# Rv3092c – Probable conserved integral membrane protein, Mycobacterium tuberculosis [I6Y2I9]

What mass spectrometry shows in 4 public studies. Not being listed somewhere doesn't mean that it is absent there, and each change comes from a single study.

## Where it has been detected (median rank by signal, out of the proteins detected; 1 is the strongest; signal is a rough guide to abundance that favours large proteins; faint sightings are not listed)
cultured cells [rank 1600 of 2500 (3 studies, 1100 to 1600)]

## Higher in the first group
corramycin (0.125x MIC, 5 d) vs DMSO [Mycobacterium tuberculosis H37Ra cells grown in 7H9 medium with OADC]: 1.6x (n=4)

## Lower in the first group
acid stress pH 4.5 vs pH 6.5 [cell lysate of Mycobacterium tuberculosis clinical isolate S169 cultures]: 1.9x (n=3)